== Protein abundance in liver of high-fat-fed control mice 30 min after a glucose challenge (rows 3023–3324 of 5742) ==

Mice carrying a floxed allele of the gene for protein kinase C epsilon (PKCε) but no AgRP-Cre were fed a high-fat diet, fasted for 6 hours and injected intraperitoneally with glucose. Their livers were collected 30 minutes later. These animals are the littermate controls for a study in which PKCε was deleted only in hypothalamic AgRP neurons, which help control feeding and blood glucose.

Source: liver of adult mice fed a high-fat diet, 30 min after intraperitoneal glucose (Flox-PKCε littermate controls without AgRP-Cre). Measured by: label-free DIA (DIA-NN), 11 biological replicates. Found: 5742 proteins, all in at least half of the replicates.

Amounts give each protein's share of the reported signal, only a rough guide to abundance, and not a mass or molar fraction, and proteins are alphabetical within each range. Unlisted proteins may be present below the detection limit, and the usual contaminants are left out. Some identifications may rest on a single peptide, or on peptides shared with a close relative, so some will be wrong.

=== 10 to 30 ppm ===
- 1110065P20Rik
- 1810009N02Rik
- 3110040N11Rik
- Aarsd1
- Abca8b
- Abcb6
- Abhd15
- Abhd16a
- Abhd5
- Actr1a
- Add3
- Ado
- Aifm2
- Ank3
- Araf
- Arfgef1
- Arhgef1
- Armt1
- Arpin
- Ascc2
- Ate1
- Atp2b1
- Atp6v0a1
- Atp6v1c1
- Aurkaip1
- Aven
- B4galnt1
- Baiap2l1
- Bccip
- Bcl2l1
- Bco2
- Bdh2
- Bid
- Brox
- Bst2
- C5
- Camsap2
- Ccdc6
- Ccdc93
- Ccsmst1
- Cd302
- Cd44
- Cd99
- Cdk5
- Cdk6
- Cert1
- Cfdp1
- Cgnl1
- Chek1
- Chmp2b
- Ciao2a
- Ckap5
- Clns1a
- Commd6
- Commd8
- Cox7a1
- Csnk2b
- Ctdsp1
- Ctso
- Cwc15
- Cyfip1
- Cygb
- Cyp2u1
- Cyrib
- Daam1
- Dab2
- Ddx39a
- Ddx42
- Dennd10
- Dennd4c
- Dgat1
- Dhodh
- Dhx29
- Dhx36
- Diablo
- Dio1
- Dmac2l
- Dnajb1
- Dnajb6
- Dnajc2
- Dpp9
- Ehd2
- Ehd4
- Eif2d
- Emc6
- Emc9
- Eml4
- Exoc4
- Exosc6
- Exosc9
- F12
- Fabp7
- Faf1
- Fam107b
- Fam114a1
- Fam3c
- Farp2
- Fbxo3
- Fdx2
- Fkbp15
- Fnta
- Gfra1
- Ggct
- Glmp
- Glyr1
- Golga5
- Golgb1
- Gopc
- Grb7
- Gstp3
- Gtf2a1
- Gtf2i
- Gtpbp1
- H1-1
- Hdac1
- Heatr3
- Heatr5a
- Hectd1
- Herpud1
- Hint3
- Hmox1
- Hspa14
- Htatsf1
- Igfbp7
- Igkv4-55
- Impa2
- Insr
- Ipo4
- Irf2bpl
- Isyna1
- Itsn1
- Kalrn
- Kcmf1
- Kpna2
- Kpna6
- Krt7
- Krtcap2
- Lamc1
- Lamtor1
- Lman2l
- Lmo7
- Lss
- Ltn1
- Luc7l
- Macf1
- Maea
- Man2b2
- Mapk9
- Mbnl1
- Mgat2
- Mlkl
- Mlxipl
- Mrpl21
- Mrpl44
- Mrpl54
- Mrps12
- Mrps35
- Msi2
- Mtmr10
- Myl1
- Nadsyn1
- Nanp
- Nck1
- Nemf
- Nfia
- Nisch
- Nlrx1
- Nmnat1
- Nmnat3
- Nmrk1
- Nphp1
- Nr3c1
- Nub1
- Nubp2
- Nudcd1
- Nup107
- Nup35
- Nup50
- Nup54
- Nxf1
- Osgep
- Otud6b
- Otulin
- Oxr1
- P2rx4
- Parp12
- Parp3
- Pawr
- Pdcl3
- Pex10
- Pex11b
- Pex13
- Phykpl
- Pi4ka
- Pik3r1
- Pin1
- Plch1
- Plin4
- Polr2i
- Polr2l
- Polrmt
- Ppm1f
- Ppm1k
- Ppp1r12a
- Ppp2r5e
- Prcp
- Prkaca
- Prmt1
- Prmt5
- Prpf4
- Prps1l1
- Prune1
- Psmd10
- Psmg2
- Pspc1
- Ptcd2
- Ptp4a1
- Ptpn1
- Ptpra
- Rab35
- Rab43
- Rab4a
- Rac2
- Rai14
- Ralb
- Rbbp7
- Rbm3
- Rbms1
- Rbmx
- Rdh13
- Rdh9
- Rela
- Rfk
- Rnmt
- Rpl22l1
- Rxra
- Saraf
- Sars2
- Scamp1
- Scyl2
- Sdhaf2
- Septin4
- Sh3glb1
- Sil1
- Slc16a10
- Slc39a11
- Slc3a2
- Smim26
- Smim8
- Smpd2
- Snca
- Snrnp40
- Snrpb2
- Sntb2
- Snx4
- Sorbs3
- Sptb
- Srsf9
- St3gal5
- Stat5b
- Steap3
- Stmn1
- Stx4
- Swap70
- Tap1
- Tatdn1
- Tbc1d15
- Tbc1d9b
- Tcf25
- Tjp3
- Tmem38b
- Tmlhe
- Tmsb4x
- Tomm34
- Tor1a
- Tprkb
- Tra2a
- Tradd
- Trex1
- Triap1
- Trip4
- Tsc22d1
- Tsnax
- Tspan31
- Ttc1
- Ttyh2
- Tubal3
- Ubac2
- Ube2j1
- Ube3a
- Ubp1
- Uqcc3
- Use1
- Usp24
- Usp39
- Vasp
- Vps28
- Washc2
- Yap1
- Ypel5
- Zfand1
- Zranb2